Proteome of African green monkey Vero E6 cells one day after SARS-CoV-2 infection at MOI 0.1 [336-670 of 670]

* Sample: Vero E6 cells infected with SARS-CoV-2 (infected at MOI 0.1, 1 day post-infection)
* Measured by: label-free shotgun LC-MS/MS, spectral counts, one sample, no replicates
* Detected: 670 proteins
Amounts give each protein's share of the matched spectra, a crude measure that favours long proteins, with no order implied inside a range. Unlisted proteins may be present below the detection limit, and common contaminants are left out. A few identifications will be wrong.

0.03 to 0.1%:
* A0A0D9QYW2, Proliferation-associated 2G4
* A0A0D9R7Z4, Heterogeneous nuclear ribonucleoprotein K
* A0A0D9RL86, 60S ribosomal protein L4
* A0A0D9RN97, Aldo_ket_red domain-containing protein
* A0A0D9RVT5, DNA-(apurinic or apyrimidinic site) endonuclease
* A0A0D9S3R7, 60S ribosomal protein L13a
* A0A0D9S9I8, 60S ribosomal protein L13
* A0A0D9SA74, 60S ribosomal protein L12
* A0A0D9SAF6, Cofilin, non-muscle isoform
* A0A0D9SAG1, Ribosomal_L23eN domain-containing protein
* A0A0D9SBZ3, 60S ribosomal protein L6
* A0A0D9SCC3, AAA domain-containing protein
* A0A0D9SD63, Protein-synthesizing GTPase
* A0A0D9SE44, 40S ribosomal protein S26
* ACTR3, Actin-like protein 3
* ANXA6, Annexin
* APOA1BP, NAD(P)H-hydrate epimerase
* APRT, Adenine phosphoribosyltransferase
* ARF1, Uncharacterized protein
* ARPC4, Actin-related protein 2/3 complex subunit 4
* ATP1B1, Sodium/potassium-transporting ATPase subunit beta
* ATP2B1, Calcium-transporting ATPase
* ATP5F1C, ATP synthase subunit gamma
* ATP6V1A, H(+)-transporting two-sector ATPase
* BDH2, 3-hydroxybutyrate dehydrogenase 2
* BLVRA, Biliverdin reductase A
* BZW1, W2 domain-containing protein
* CAPN2, Calcium-activated neutral proteinase 2
* CBR3, Uncharacterized protein
* CD9, Tetraspanin
* CNDP2, M20_dimer domain-containing protein
* COLGALT1, Uncharacterized protein
* CTSL, Uncharacterized protein
* DARS1, Aspartate--tRNA ligase, cytoplasmic
* DDX17, RNA helicase
* DDX18, Isoform of A0A0D9RVB5, RNA helicase
* DRG1, Uncharacterized protein
* EFHD2, Uncharacterized protein
* EIF3L, Eukaryotic translation initiation factor 3 subunit L
* EIF4G1, Eukaryotic translation initiation factor 4 gamma 1
* ENO3, 2-phospho-D-glycerate hydro-lyase
* ETFB, Electron transfer flavoprotein subunit beta
* GCN1, TOG domain-containing protein
* GDI1, Rab GDP dissociation inhibitor
* GFAP, Glial fibrillary acidic protein
* GMPS, Glutamine amidotransferase
* GNAI2, Uncharacterized protein
* HARS1, Histidine--tRNA ligase, cytoplasmic
* HNRNPA2B1, Heterogeneous nuclear ribonucleoproteins A2/B1
* HNRNPD, Uncharacterized protein
* HSD17B10, Uncharacterized protein
* IMMT, MICOS complex subunit MIC60
* IMPDH, Inosine-5'-monophosphate dehydrogenase
* KARS1, Lysine--tRNA ligase
* KTN1, Rib_recp_KP_reg domain-containing protein
* LETM1, Leucine zipper-EF-hand-containing transmembrane protein 1
* LONP1, Lon protease homolog, mitochondrial
* MAP1B, Uncharacterized protein
* MCM5, DNA helicase
* MRPL12, Uncharacterized protein
* MYH14, Myosin heavy chain 14
* MYL12A, Uncharacterized protein
* NASP, Nuclear autoantigenic sperm protein
* NDUFS3, Complex I-30kD
* OLA1, Obg like ATPase 1
* PDCD6IP, BRO1 domain-containing protein
* PITRM1, Pitrilysin metalloproteinase 1
* PLOD3, Procollagen-lysine 5-dioxygenase
* PPA1, Inorganic diphosphatase
* PRPF19, Pre-mRNA-processing factor 19
* PRPF8, MPN domain-containing protein
* PSMA6, Proteasome subunit alpha type
* PSMB5, Proteasome subunit beta
* PSMC2, 26S proteasome AAA-ATPase subunit RPT1
* PSMC5, AAA domain-containing protein
* PSMC6, AAA domain-containing protein
* PSMD12, PCI domain-containing protein
* PSMD13, 26S proteasome non-ATPase regulatory subunit 13
* PSMD14, 26S proteasome regulatory subunit RPN11
* QARS1, Glutaminyl-tRNA synthetase
* RAB5C, Uncharacterized protein
* RPS11, 40S ribosomal protein S11
* RPS24, 40S ribosomal protein S24
* SEPTIN2, Septin-2
* SNRNP200, Uncharacterized protein
* TMED10, GOLD domain-containing protein
* TMED9, GOLD domain-containing protein
* TNPO1, Importin N-terminal domain-containing protein
* TUBB6, Tubulin beta chain
* UBE2NL, UBC core domain-containing protein
* UQCRC1, Ubiquinol-cytochrome c reductase core protein 1
* UQCRFS1, Cytochrome b-c1 complex subunit Rieske, mitochondrial
* VDAC1, Voltage-dependent anion-selective channel protein 1
* VPS35, Vacuolar protein sorting-associated protein 35
* YBX1, Y-box binding protein 1
* YWHAH, 14_3_3 domain-containing protein

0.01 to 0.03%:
* A0A0D9QUP1, UBC core domain-containing protein
* A0A0D9QWP9, 60S ribosomal protein L27a
* A0A0D9QXA1, ATP synthase subunit d, mitochondrial
* A0A0D9QXF7, Proteasome subunit alpha type
* A0A0D9R933, Epiplakin
* A0A0D9RDK2, Protein kinase domain-containing protein
* A0A0D9REE3, Aldedh domain-containing protein
* A0A0D9RHW3, 60S ribosomal protein L17
* A0A0D9RIF7, Ribosomal_L19e domain-containing protein
* A0A0D9RN27, Aldo_ket_red domain-containing protein
* A0A0D9RN36, 60S ribosomal protein L29
* A0A0D9RNN8, Uncharacterized protein
* A0A0D9RQK3, small monomeric GTPase
* A0A0D9RQM1, Heterogeneous nuclear ribonucleoprotein A3
* A0A0D9RZ81, Creatine kinase
* A0A0D9S3Q5, 40S ribosomal protein S25
* A0A0D9S602, 60S ribosomal protein L28
* A0A0D9S9R3, Myosin light polypeptide 6
* A0A0D9SAP5, TRASH domain-containing protein
* A0A0D9SAV7, Ribosomal_L16 domain-containing protein
* A0A0D9SB94, High mobility group protein 1
* A0A0D9SB97, 60S ribosomal protein L36
* A0A0D9SCE0, 60S ribosomal protein L21
* A0A0D9SCH7, 60S ribosomal protein L13a
* A0A0D9SCQ7, TAR DNA-binding protein 43
* A0A0D9SCT7, ATP synthase subunit
* A0A0D9SDH3, Ribosomal_L16 domain-containing protein
* A0A0D9SDK6, Annexin
* A0A0D9SDP0, EF-hand domain-containing protein
* ACADM, Medium-chain specific acyl-CoA dehydrogenase, mitochondrial
* ACAT1, Acetyl-CoA acetyltransferase 1
* ACOT7, Isoform of A0A0D9S8S8, Uncharacterized protein
* ACTR1A, Uncharacterized protein
* ACTR1B, Actin related protein 1B
* ACY1, N-acyl-L-amino-acid amidohydrolase
* AIFM1, Uncharacterized protein
* AIMP2, Aminoacyl tRNA synthase complex-interacting multifunctional protein 2
* ALDH16A1, Aldehyde dehydrogenase family 16 member A1
* ALDH2, Aldedh domain-containing protein
* ALDH3A2, Aldehyde dehydrogenase
* ALDH7A1, Aldehyde dehydrogenase 7 family member A1
* AP1B1, AP complex subunit beta
* API5, Uncharacterized protein
* ARCN1, Coatomer subunit delta
* ARF5, ADP ribosylation factor 5
* ARHGAP1, Rho GTPase activating protein 1
* ARHGEF2, Guanine nucleotide exchange factor H1
* ATAD3A, ATPase family AAA domain containing 3A
* ATP5F1D, ATP synthase F1 subunit delta
* ATP5PB, ATP synthase F(0) complex subunit B1, mitochondrial
* CAPZA2, F-actin-capping protein subunit alpha
* CAPZB, F-actin-capping protein subunit beta
* CBX1, Chromobox 1
* CBX3, Chromobox 3
* CDC37, Hsp90 chaperone protein kinase-targeting subunit
* CFL2, Cofilin 2
* Chsa-A, MHC class IA antigen
* CLTA, Clathrin light chain
* CLUH, Clustered mitochondria protein homolog
* COII, Cytochrome c oxidase subunit 2
* COX4I1, Uncharacterized protein
* CRYZ, PKS_ER domain-containing protein
* CTNNB1, Uncharacterized protein
* CYFIP1, Cytoplasmic FMR1-interacting protein
* DAP3, Death associated protein 3
* DBN1, ADF-H domain-containing protein
* DCPS, m7GpppX diphosphatase
* DDB1, DNA damage-binding protein 1
* DDX3X, RNA helicase
* DDX42, DEAD-box helicase 42
* DDX6, RNA helicase
* DIABLO, Diablo homolog, mitochondrial
* DLD, Dihydrolipoyl dehydrogenase
* DLST, Dihydrolipoyllysine-residue succinyltransferase component of 2-oxoglutarate dehydrogenase complex, mitochondrial
* DNAJB11, J domain-containing protein
* DNM1L, Dynamin-1-like protein
* ECHS1, Enoyl-CoA hydratase, short chain 1
* ECPAS, Uncharacterized protein
* EEF1E1, GST C-terminal domain-containing protein
* EIF3D, Eukaryotic translation initiation factor 3 subunit D
* EIF3E, Eukaryotic translation initiation factor 3 subunit E
* EIF3F, Eukaryotic translation initiation factor 3 subunit F
* EIF3I, Eukaryotic translation initiation factor 3 subunit I
* EIF5, Eukaryotic translation initiation factor 5
* EIF5B, Eukaryotic translation initiation factor 5B
* ERLIN2, ER lipid raft associated 2
* ERP29, Endoplasmic reticulum resident protein 29
* ERP44, Thioredoxin domain-containing protein
* ESYT1, Uncharacterized protein
* ETFA, Electron transfer flavoprotein subunit alpha
* FARSA, Phenylalanine--tRNA ligase
* FARSB, Phenylalanyl-tRNA synthetase beta subunit
* FIS1, Mitochondrial fission 1 protein
* FLII, Uncharacterized protein
* FLOT2, Flotillin
* FUBP1, Uncharacterized protein
* FXR1, FMR1 autosomal homolog 1
* GALE, UDP-glucose 4-epimerase
* GFM1, Elongation factor G, mitochondrial
* GHITM, Uncharacterized protein
* GNA11, G protein subunit alpha 11
* GNAI1, Uncharacterized protein
* GNB1, WD_REPEATS_REGION domain-containing protein
* GOT1, Aspartate aminotransferase
* GOT2, Aspartate aminotransferase
* GSN, Actin-depolymerizing factor
* GSPT1, Tr-type G domain-containing protein
* GSR, Glutathione-disulfide reductase
* H2BC3, Histone H2B
* H3C15, Histone H3
* HADH, Uncharacterized protein
* HADHA, Enoyl-CoA hydratase
* HADHB, Uncharacterized protein
* HMOX1, Heme oxygenase (biliverdin-producing)
* HNRNPA3, Uncharacterized protein
* HNRNPH3, Uncharacterized protein
* HNRNPM, Heterogeneous nuclear ribonucleoprotein M
* HSD17B12, Uncharacterized protein
* IGF2BP3, Insulin like growth factor 2 mRNA binding protein 3
* INF2, Uncharacterized protein
* IPO9, Importin N-terminal domain-containing protein
* KHSRP, Uncharacterized protein
* KPNA2, Importin subunit alpha
* LAP3, Cysteinylglycine-S-conjugate dipeptidase
* LASP1, LIM and SH3 domain protein 1
* LMAN1, L-type lectin-like domain-containing protein
* LRRC59, Uncharacterized protein
* LUC7L2, Uncharacterized protein
* MACROH2A1, Core histone macro-H2A
* MARS1, Methionine--tRNA ligase, cytoplasmic
* MAT2A, S-adenosylmethionine synthase
* MCM3, DNA helicase
* MCM4, DNA helicase
* ME2, Malic enzyme
* MIF, Uncharacterized protein
* MYO1B, Uncharacterized protein
* MYO1C, Myosin IC
* MYOF, Myoferlin
* NAA15, Uncharacterized protein
* NANS, AFP-like domain-containing protein
* NAP1L4, Uncharacterized protein
* NEDD4, E3 ubiquitin-protein ligase
* NME1, Nucleoside diphosphate kinase
* NONO, Non-POU domain containing octamer binding
* NOP56, NOP56 ribonucleoprotein
* NOP58, NOP58 ribonucleoprotein
* NUDT21, Cleavage and polyadenylation specificity factor subunit 5
* OGA, O-GlcNAcase
* PABPC4, Polyadenylate-binding protein
* PAFAH1B2, SGNH_hydro domain-containing protein
* PAFAH1B3, SGNH_hydro domain-containing protein
* PARP1, Poly(ADP-ribose) polymerase 1
* PC, Pyruvate carboxylase
* PCNA, Proliferating cell nuclear antigen
* PGAM5, PGAM family member 5, mitochondrial serine/threonine protein phosphatase
* PHYHIPL, Fibronectin type-III domain-containing protein
* PLOD2, Procollagen-lysine 5-dioxygenase
* PNP, Purine nucleoside phosphorylase
* POR, NADPH--cytochrome P450 reductase
* PPP1CA, Serine/threonine-protein phosphatase
* PPP1CB, Serine/threonine-protein phosphatase
* PRDX4, Thioredoxin domain-containing protein
* PREP, Post-proline cleaving enzyme
* PRPSAP1, Pribosyltran_N domain-containing protein
* PSMA5, Proteasome subunit alpha type
* PSMB1, Proteasome subunit beta
* PSMB2, Proteasome subunit beta
* PSMB6, Proteasome subunit beta
* PSMC3, Proteasome 26S subunit, ATPase 3
* PSMC4, 26S proteasome AAA-ATPase subunit RPT3
* PSMD6, 26S proteasome non-ATPase regulatory subunit 6
* PSMD7, MPN domain-containing protein
* PSME1, Proteasome activator subunit 1
* PTGR1, 15-oxoprostaglandin 13-reductase
* PTK7, Uncharacterized protein
* QDPR, Uncharacterized protein
* RAB10, Uncharacterized protein
* RAB1B, Uncharacterized protein
* RAB2A, Uncharacterized protein
* RAB6A, Uncharacterized protein
* RAB7A, Uncharacterized protein
* RAD23B, UV excision repair protein RAD23
* RANBP1, RanBD1 domain-containing protein
* RAP1B, Uncharacterized protein
* RDX, Radixin
* RHOA, Uncharacterized protein
* RNF213, RING-type domain-containing protein
* RO60, TROVE domain-containing protein
* RPL26, KOW domain-containing protein
* RPLP2, 60S acidic ribosomal protein P2
* RPS15, 40S ribosomal protein S15
* RRAS2, Uncharacterized protein
* RSL1D1, Ribosomal L1 domain containing 1
* RTCB, RNA-splicing ligase RtcB homolog
* SAE1, SUMO1 activating enzyme subunit 1
* SEC61A1, SEC61 translocon subunit alpha 1
* SEPTIN7, Septin-7
* SEPTIN9, Septin 9
* SERPINB9, Serpin family B member 9
* SF3B1, SF3b1 domain-containing protein
* SLC1A4, Uncharacterized protein
* SLC25A10, Mitochondrial dicarboxylate carrier
* SLC25A12, Uncharacterized protein
* SLC25A13, Solute carrier family 25 member 13
* SLC2A1, Glucose transporter type 1, erythrocyte/brain
* SMC2, Structural maintenance of chromosomes protein
* SMC4, Structural maintenance of chromosomes protein
* SND1, Staphylococcal nuclease domain-containing protein
* SNRPB, Small nuclear ribonucleoprotein-associated protein
* SNRPD1, Small nuclear ribonucleoprotein Sm D1
* SNRPD3, Small nuclear ribonucleoprotein Sm D3
* SOD2, Superoxide dismutase
* SPR, Sepiapterin reductase
* SRM, Spermidine synthase
* SRPRB, Signal recognition particle receptor subunit beta
* SRSF2, Serine/arginine-rich splicing factor 2
* SSBP1, Single-stranded DNA-binding protein, mitochondrial
* SSRP1, FACT complex subunit SSRP1
* STOML2, PHB domain-containing protein
* STRAP, WD_REPEATS_REGION domain-containing protein
* TGM2, TGc domain-containing protein
* THOP1, Thimet oligopeptidase 1
* TMED2, Transmembrane p24 trafficking protein 2
* TMEM189-UBE2V1, TMEM189-UBE2V1 readthrough, TMEM189-UBE2V1 readthrough
* TMEM43, Uncharacterized protein
* TTLL12, Uncharacterized protein
* TUBA4A, Tubulin alpha chain
* TUBB4A, Tubulin beta chain
* TWF1, Uncharacterized protein
* UGGT1, Uncharacterized protein
* UPF1, Uncharacterized protein
* UQCRC2, Uncharacterized protein
* USO1, General vesicular transport factor p115
* USP14, Ubiquitin carboxyl-terminal hydrolase
* USP5, Ubiquitin carboxyl-terminal hydrolase
* VAT1, PKS_ER domain-containing protein
* VPS26A, Uncharacterized protein
* WFS1, Uncharacterized protein
* XPO5, Exportin 5